# ABC transporter G family member 40 (ABCG40) in Arabidopsis thaliana

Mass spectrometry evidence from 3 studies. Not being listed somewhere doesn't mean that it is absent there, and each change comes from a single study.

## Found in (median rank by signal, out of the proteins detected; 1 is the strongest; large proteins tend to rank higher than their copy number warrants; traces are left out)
whole plant  #5100 of 10000 (1 study)

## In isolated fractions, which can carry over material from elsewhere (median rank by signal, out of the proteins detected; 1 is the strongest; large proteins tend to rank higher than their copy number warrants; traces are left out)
leaf, lipid droplets  #19 of 140 (1 study)

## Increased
ciaf1-1 mutant vs wild type Col-0 [leaves of mature rosette of Arabidopsis thaliana]: 1.9x (n=2)